RER1, Protein RER1 in Homo sapiens (entries 1 to 287 of 863)

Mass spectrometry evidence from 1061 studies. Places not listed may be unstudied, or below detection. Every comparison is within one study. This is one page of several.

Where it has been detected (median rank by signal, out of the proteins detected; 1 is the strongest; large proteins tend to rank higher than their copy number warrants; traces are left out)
* OV231 cells  #360 of 7200 (1 study)
* PEO1 cells  #390 of 6300 (1 study)
* 2-cell embryo  #500 of 6100 (1 study)
* NUGC-4 cells  #310 of 2300 (1 study)
* cultured adipocytes  #510 of 6000 (1 study)
* HFE145 cells  #340 of 2400 (1 study)
* pelvis bone marrow  #540 of 5500 (1 study)
* microglia  #650 of 7200 (1 study)
* bile duct  #550 of 4600 (1 study)
* liver sinusoidal endothelial cells  #670 of 6800 (1 study)
* germinal vesicle oocytes  #640 of 6000 (1 study)
* hepatic stellate cells  #670 of 6400 (1 study)
* jejunal enteroids  #690 of 6700 (1 study)
* cholangiocytes  #730 of 7500 (1 study)
* MKN45 cells  #420 of 2400 (1 study)
* Flp-In T-REx 293 cells  #800 of 8300 (1 study)
* OV81.2 cells  #780 of 7200 (1 study)
* amniotic fluid cells  #480 of 2700 (1 study)
* glioma stem cells  #790 of 7000 (3 studies, 620 to 3500)
* jejunal mucosa  #800 of 6400 (1 study)
* H441 cells  #920 of 7600 (3 studies, 400 to 1900)
* EBC-1 cells  #890 of 7100 (1 study)
* iPSC-derived endothelial cells  #870 of 6700 (1 study)
* blood outgrowth endothelial cells  #980 of 8300 (1 study)
* A375R cells  #840 of 5600 (1 study)
* liver endothelial cells  #1000 of 8400 (1 study)
* articular chondrocytes  #990 of 7200 (1 study)
* glioblastoma stem cells  #630 of 2900 (2 studies, 530 to 730)
* jejunal enterocytes  #920 of 6200 (1 study)
* meningioma  #540 of 2100 (1 study)
* Merkel cell carcinoma xenograft tumor (Homo sapiens with Mus musculus)  #1200 of 11000 (1 study)
* blastocyst  #910 of 5800 (1 study)
* cardiac endothelial cells  #1100 of 8400 (1 study)
* PC-3 and PC-3M cells  #630 of 2600 (1 study)
* aortic endothelial cells  #960 of 6100 (2 studies, 740 to 1200)
* HMy2.C1R cells  #1100 of 7700 (1 study)
* SU.86.86 cells  #1100 of 7900 (1 study)
* colon  #820 of 4400 (3 studies, 720 to 1800)
* skin fibroblasts  #820 of 4400 (7 studies, 380 to 2000)
* sperm  #870 of 5000 (5 studies, 370 to 980)
* BT40 cells  #860 of 4600 (1 study)
* kidney endothelial cells  #1200 of 8500 (1 study)
* skin tumor  #1000 of 6500 (1 study)
* LN-18 cells  #610 of 2300 (1 study)
* myotubes  #780 of 3700 (2 studies, 530 to 1000)
* brain endothelial cells  #1200 of 8500 (1 study)
* fibroblasts  #890 of 4700 (5 studies, 680 to 4100)
* lung endothelial cells  #1200 of 8500 (1 study)
* ERα-CALUX cells  #900 of 4700 (1 study)
* NIH:OVCAR-3 cells  #920 of 4900 (1 study)
* SW1463 cells  #1200 of 8600 (1 study)
* OVCAR-3 cells  #1200 of 7300 (3 studies, 170 to 1200)
* CuFi-5 cells  #820 of 3700 (1 study)
* HFF-1 cells (Homo sapiens with Human betaherpesvirus 5)  #970 of 5100 (1 study)
* LNCaP cells  #1100 of 6000 (7 studies, 730 to 2400)
* H460 cells  #1100 of 6500 (1 study)
* CD4+ CAR-T cells  #1000 of 5100 (1 study)
* limbal epithelial stem cells  #890 of 4100 (1 study)
* thoracic aorta  #1200 of 6800 (1 study)
* mesenchymal stem cells  #780 of 3000 (2 studies, 460 to 1100)
* cultured cancer cells  #1300 of 8300 (1 study)
* cytotrophoblast progenitor cells  #770 of 2900 (1 study)
* KURAMOCHI cells  #1000 of 5100 (1 study)
* trophectoderm stem cells  #790 of 3000 (1 study)
* OMM2.3 cells  #830 of 3300 (1 study)
* iPSC-derived cardioids  #990 of 4600 (1 study)
* HT-1080 cells  #1000 of 5000 (5 studies, 570 to 1500)
* T-REx-293 cells  #1200 of 7100 (2 studies, 960 to 1500)
* PC-3 cells  #1100 of 5800 (10 studies, middle half 770 to 1600)
* KYSE-270 cells  #1400 of 8300 (1 study)
* HFF-1 cells  #1000 of 4700 (4 studies, 970 to 1800)
* hepatocytes  #920 of 3500 (7 studies, 590 to 1800)
* podocytes  #800 of 2700 (2 studies, 770 to 820)
* hepatocyte spheroids  #880 of 3200 (3 studies, 860 to 1000)
* induced hepatocytes  #1200 of 5900 (1 study)
* pericytes  #1300 of 6500 (1 study)
* HCT-15 cells  #1200 of 5400 (1 study)
* LX-2 cells  #1400 of 7300 (2 studies, 710 to 2000)
* SNU-387 cells  #1300 of 6300 (2 studies, 1100 to 1500)
* liver metastasis  #1300 of 7000 (1 study)
* hESC-derived organoids  #1400 of 7200 (1 study)
* ABC-1 cells  #950 of 3300 (1 study)
* SK-HEP-1 cells  #990 of 3600 (1 study)
* iPSC-derived midbrain dopaminergic neurons  #1400 of 6800 (2 studies, 1300 to 1500)
* H1299 cells  #1400 of 7500 (2 studies, 1200 to 1700)
* RERF-LC-KJ cells  #950 of 3300 (1 study)
* JHOC-5 cells  #1400 of 6900 (2 studies, 1100 to 1600)
* iPSC-derived astrocytes  #1400 of 6800 (4 studies, 830 to 2700)
* Ishikawa cells  #1200 of 5400 (2 studies, 1100 to 1300)
* patient-derived tumoroids  #1400 of 6600 (1 study)
* GAMG cells  #1400 of 7000 (2 studies, 970 to 1800)
* enteroids  #1300 of 6300 (1 study)
* monocyte-derived macrophages  #1200 of 5000 (8 studies, middle half 1100 to 1500)
* OE33 cells  #1300 of 5500 (1 study)
* primary hepatocytes  #1200 of 4900 (3 studies, 950 to 1800)
* intermediate monocytes  #1100 of 4100 (1 study)
* HUVEC  #1300 of 6000 (7 studies, 770 to 1700)
* OVSAHO cells  #1200 of 5000 (1 study)
* HMC3 cells  #1600 of 8100 (2 studies, 1500 to 1600)
* AC16 cells  #1400 of 6500 (2 studies, 880 to 1900)
* gingival fibroblasts (Homo sapiens with Human alphaherpesvirus 1)  #1300 of 5200 (1 study)
* HFF-1 cells (Homo sapiens with Monkeypox virus)  #960 of 3000 (1 study)
* SUM159PT cells  #1300 of 5500 (3 studies, 1100 to 1800)
* IMR-90 cells  #1500 of 7500 (1 study)
* MUTZ-3 cells  #1100 of 4200 (1 study)
* Panc-1 cells  #1400 of 6600 (5 studies, 1200 to 1900)
* bone marrow mesenchymal stromal cells  #1200 of 4800 (2 studies, 730 to 1700)
* bronchial epithelial cells (Homo sapiens with Severe acute respiratory syndrome coronavirus 2)  #1300 of 5400 (1 study)
* SUIT-2.028 cells  #740 of 1700 (1 study)
* endothelial colony forming cells  #1600 of 8300 (1 study)
* CD8+ T cell clones  #950 of 2800 (1 study)
* pheochromocytoma cells  #1100 of 3600 (1 study)
* olfactory mucosa  #1000 of 3300 (1 study)
* iPSC-derived cardiomyocytes  #1400 of 6300 (4 studies, 1000 to 1700)
* VCaP cells  #1400 of 6300 (2 studies, 840 to 2000)
* valve interstitial cells  #1600 of 7600 (1 study)
* adipose-derived stem cells  #1000 of 3100 (1 study)
* prostate cancer cells  #1700 of 8400 (2 studies, 940 to 2400)
* pancreatic stellate cells  #1200 of 4200 (1 study)
* CD4+ T cells  #1600 of 7700 (3 studies, 710 to 1800)
* coronary artery endothelial cells  #1300 of 4800 (1 study)
* Ramos cells  #1400 of 5400 (4 studies, 850 to 2900)
* TT cells  #1700 of 8100 (1 study)
* MIA PaCa-2 cells  #1400 of 6100 (8 studies, middle half 1300 to 2500)
* BE(2)-C cells  #1600 of 7400 (1 study)
* skin organoid epidermis  #1600 of 7100 (1 study)
* HBEC3-KT cells  #1300 of 4600 (1 study)
* SK-MEL-2 cells  #1500 of 6600 (1 study)
* RCC4 cells  #1500 of 6300 (1 study)
* cardiac fibroblasts  #1100 of 3200 (2 studies, 950 to 1200)
* intestinal organoid monolayers (Homo sapiens with microbial community)  #1500 of 6300 (1 study)
* glioblastoma primary cells  #1100 of 3200 (1 study)
* liver  #1300 of 4700 (19 studies, middle half 890 to 1700)
* duodenum  #690 of 1300 (2 studies, 540 to 840)
* macrophages  #1100 of 3600 (2 studies, 910 to 1400)
* CaOV3 cells  #1300 of 5000 (1 study)
* HT-29 cells  #1700 of 7500 (5 studies, 540 to 2900)
* exocrine pancreas  #1500 of 5800 (2 studies, 1400 to 1500)
* U-87 MG cells  #1600 of 7400 (3 studies, 140 to 3300)
* HFE cells  #780 of 1700 (1 study)
* meibomian gland carcinoma cells  #1200 of 3800 (1 study)
* breast tumor  #1300 of 4400 (4 studies, 390 to 2900)
* KM12C cells  #1600 of 6800 (1 study)
* bronchial epithelial cells (Homo sapiens with Severe acute respiratory syndrome-related coronavirus)  #1400 of 5400 (1 study)
* SK-N-BE(2) cells  #1600 of 6600 (2 studies, 740 to 2400)
* AsPC-1 cells  #1300 of 4600 (2 studies, 1200 to 1400)
* A375 cells  #1500 of 5900 (12 studies, middle half 1000 to 1900)
* DLD-1 cells  #1600 of 6600 (5 studies, 1200 to 2300)
* DAOY cells  #1500 of 5900 (2 studies, 1100 to 2000)
* astrocytes (Homo sapiens with Severe acute respiratory syndrome coronavirus 2)  #1500 of 5600 (1 study)
* HMEC-1 cells  #1100 of 3300 (1 study)
* LGG275 astrocytoma cells  #1400 of 5300 (1 study)
* SaOS-2 cells  #1400 of 5400 (2 studies, 1200 to 1700)
* 451Lu cells  #1200 of 4000 (1 study)
* foreskin fibroblasts  #1100 of 3000 (3 studies, 1000 to 4100)
* T47D cells  #1500 of 5700 (4 studies, 1100 to 3100)
* hepatocyte-like cells  #1100 of 3300 (1 study)
* astrocytes (Homo sapiens with Human immunodeficiency virus 1 with Severe acute respiratory syndrome coronavirus 2)  #1500 of 5600 (1 study)
* NCI-H660 cells  #1900 of 9500 (1 study)
* LPS141 cells  #1600 of 6600 (1 study)
* neural stem cells  #1800 of 8400 (2 studies, 1700 to 2000)
* NUGC cells  #950 of 2200 (1 study)
* peripheral blood AML blasts  #1500 of 5500 (1 study)
* iPSC-derived midbrain progenitor cells  #1600 of 6700 (1 study)
* intracellular in epithelial cells (Pseudomonas aeruginosa with Homo sapiens)  #1300 of 4200 (1 study)
* dentate gyrus  #1400 of 4900 (1 study)
* 3D bone model  #1200 of 3300 (1 study)
* cerebral organoids  #1600 of 6100 (6 studies, 1300 to 2000)
* bronchial epithelial cells  #1400 of 4600 (2 studies)
* oral squamous cell carcinoma  #1400 of 4600 (1 study)
* platelets  #1200 of 3500 (4 studies, 950 to 1900)
* HCC38 cells  #630 of 960 (1 study)
* hTERT RPE-1 cells  #1600 of 6100 (2 studies, 1200 to 2000)
* EA.hy926 cells  #1800 of 7900 (2 studies, 1400 to 2300)
* metastatic pancreatic ductal adenocarcinoma tumor  #1700 of 7000 (1 study)
* keratinocytes  #1300 of 3900 (4 studies, 1100 to 2100)
* N/TERT-1 keratinocytes  #1700 of 6900 (1 study)
* skeletal muscle myotubes  #1200 of 3400 (2 studies, 890 to 1500)
* RH36 cells  #1400 of 4300 (1 study)
* bone marrow mesenchymal progenitor cells  #1200 of 3500 (1 study)
* liver spheroids  #1300 of 3700 (2 studies, 900 to 1600)
* gastric cancer cell lines  #1800 of 7500 (1 study)
* kidney organoids  #1400 of 4200 (1 study)
* HaCaT cells  #2000 of 9000 (2 studies)
* A549-ACE2 cells (Homo sapiens with Severe acute respiratory syndrome-related coronavirus)  #1600 of 5700 (1 study)
* PSN1 cells  #2000 of 8900 (1 study)
* brain organoids (Homo sapiens with Oropouche virus)  #1500 of 5200 (1 study)
* LS174T cells  #1500 of 4700 (2 studies, 850 to 2100)
* KM12 cells  #1600 of 5500 (2 studies, 1300 to 1900)
* HepG2 cells  #1700 of 6200 (19 studies, middle half 1300 to 2100)
* T2 cells  #1500 of 4700 (1 study)
* induced neurons  #1900 of 8000 (2 studies, 1100 to 2700)
* hepatic progenitor cells  #1200 of 3400 (1 study)
* amnion  #990 of 2100 (1 study)
* dermal microvascular endothelial cells  #1800 of 6700 (2 studies, 990 to 2500)
* SEM cells  #1900 of 8100 (1 study)
* trophectoderm-like cells  #2000 of 8600 (1 study)
* granulosa cells  #1400 of 4000 (4 studies, 1100 to 1400)
* anterior lens capsule  #1600 of 5500 (1 study)
* 22Rv1 cells  #1600 of 5200 (7 studies, 990 to 3900)
* bone marrow  #1400 of 3800 (2 studies, 920 to 1800)
* MV4-11 cells  #1800 of 6300 (6 studies, 510 to 2900)
* placenta barrier model  #1800 of 7000 (1 study)
* lentoid bodies  #2100 of 8700 (1 study)
* low-grade serous ovarian cancer cells  #1300 of 3400 (1 study)
* ovarian tumor  #1900 of 7300 (3 studies, 1300 to 3000)
* lung  #1600 of 5300 (6 studies, 1300 to 3000)
* double-positive cells  #1700 of 5800 (1 study)
* A1847 cells  #1500 of 4400 (1 study)
* SNU-C5 cells (Homo sapiens with Escherichia coli)  #2100 of 9100 (1 study)
* dermal lymphatic endothelial cells  #1500 of 4600 (1 study)
* KGN cells  #1400 of 4100 (3 studies, 1300 to 1600)
* HepAD38 cells  #1500 of 4400 (1 study)
* midbrain organoids  #1500 of 4400 (2 studies, 1400 to 1600)
* 2102Ep cells  #1300 of 3200 (1 study)
* colon mucosa  #1500 of 4600 (2 studies, 1400 to 1700)
* pericytes (Homo sapiens with Human immunodeficiency virus 1 with Severe acute respiratory syndrome coronavirus 2)  #1800 of 6500 (1 study)
* H4 neuroglioma cells  #1300 of 3500 (1 study)
* NCI-H2030 cells  #1700 of 5600 (2 studies, 1400 to 1900)
* Huh1 cells  #1700 of 5900 (2 studies, 1500 to 2000)
* leukemic stem/progenitor cells  #2000 of 7800 (1 study)
* CD8+ T cells  #1200 of 2800 (2 studies, 750 to 1600)
* right atrial appendage  #1400 of 3900 (1 study)
* interventricular septum  #1700 of 5400 (1 study)
* CD8+ CAR-T cells  #1800 of 6400 (1 study)
* LNCaP AI cells  #1900 of 6700 (1 study)
* HEK293 cells  #1900 of 6800 (37 studies, middle half 1500 to 2400)
* peripheral blood leukemia cells  #1700 of 5600 (3 studies, 1700 to 2700)
* Huh7 cells  #2000 of 7300 (10 studies, middle half 1500 to 2200)
* THP-1 macrophages  #1600 of 4800 (8 studies, middle half 1100 to 2000)
* colorectal tumor  #1800 of 6100 (3 studies, 1500 to 3900)
* VM-Cub-1 cells  #1100 of 2400 (1 study)
* MKN cells  #1100 of 2200 (1 study)
* kidney cortex  #1600 of 4600 (2 studies)
* SNU-C5 cells  #2100 of 8000 (1 study)
* pancreatic islets  #1800 of 5800 (2 studies, 1700 to 1900)
* vertebra bone marrow  #1800 of 5400 (1 study)
* BLM cells  #2100 of 7700 (1 study)
* subcutaneous adipose tissue  #1700 of 4800 (2 studies, 680 to 2600)
* skin  #1600 of 4300 (4 studies, 840 to 2600)
* RD cells  #2100 of 7700 (2 studies, 1500 to 2700)
* SUIT-2 cells  #1200 of 2500 (1 study)
* NCH82 cells  #1200 of 2600 (1 study)
* MNT-1 cells  #1800 of 5800 (2 studies, 1500 to 2200)
* SupT1 cells  #1200 of 2300 (1 study)
* K562 cells  #1900 of 6200 (17 studies, middle half 1600 to 2700)
* head and neck squamous cell carcinoma tumor  #2300 of 9200 (1 study)
* SK-OV-3 cells  #1700 of 4800 (3 studies, 1500 to 1900)
* neurons  #1900 of 5800 (1 study)
* CD3+ T cells  #1400 of 3100 (1 study)
* MCF7-TR cells  #880 of 1300 (1 study)
* CD4+CCR6+ T cells  #1700 of 5000 (1 study)
* UT-7 cells  #1900 of 5900 (1 study)
* sonicate fluid  #1300 of 2700 (1 study)
* neuroepithelial stem cells  #1400 of 3200 (1 study)
* A2780 cells  #2100 of 7300 (3 studies, 2000 to 3900)
* OECM-1 cells  #2000 of 6700 (1 study)
* astrocytes  #1700 of 4800 (2 studies, 1400 to 2100)
* DKFZ-BT66 cells  #1900 of 5700 (1 study)
* MelJuSo cells  #1800 of 5000 (2 studies, 1400 to 2100)
* SiHa cells (Homo sapiens with Human papillomavirus type 16)  #1600 of 3900 (1 study)
* A431 cells  #2200 of 7900 (3 studies, 830 to 2200)
* A673 cells  #1900 of 5900 (2 studies, 1500 to 2300)
* neutrophils  #1400 of 3200 (3 studies, 880 to 1700)
* MCF-7 cells  #2000 of 6400 (21 studies, middle half 1700 to 3000)
* T cells  #1600 of 4200 (6 studies, 870 to 2100)
* pancreas  #1800 of 5400 (4 studies, 1600 to 3400)
* pericytes (Homo sapiens with Severe acute respiratory syndrome coronavirus 2)  #2000 of 6500 (1 study)
* HPAF-II cells  #1300 of 2700 (3 studies, 1200 to 2500)
* NCI-H838 cells  #1400 of 3100 (1 study)
* neuroblastoma cells  #1300 of 2700 (2 studies, 920 to 1700)
* Huh7 cells (Homo sapiens with MERS coronavirus)  #2100 of 6900 (1 study)
* HAP1 cells  #2100 of 7100 (11 studies, middle half 1900 to 2800)
* blood neutrophils  #1600 of 4000 (7 studies, 1300 to 2100)
* iPSC-derived neurons  #2100 of 6900 (5 studies, 280 to 3700)
* glioblastoma cells  #2100 of 6800 (4 studies, 800 to 4100)
* KM12SM cells  #2100 of 6700 (1 study)
* myospheres  #1300 of 2500 (1 study)
* HSMM-C3 cells  #1600 of 4100 (1 study)
* 1411H cells  #1200 of 2100 (1 study)
* meninges  #1300 of 2400 (1 study)
* heart  #1700 of 4300 (2 studies, 1400 to 1900)
* melanoma  #2200 of 7300 (3 studies, 2000 to 4500)
* SK-BR-3 cells  #1900 of 5600 (3 studies, 1200 to 3700)
* 786-O cells  #1200 of 2200 (1 study)
* SK-MEL-28 cells  #2200 of 7000 (2 studies, 590 to 3700)
* SW620 cells  #2100 of 6700 (4 studies, 1900 to 4400)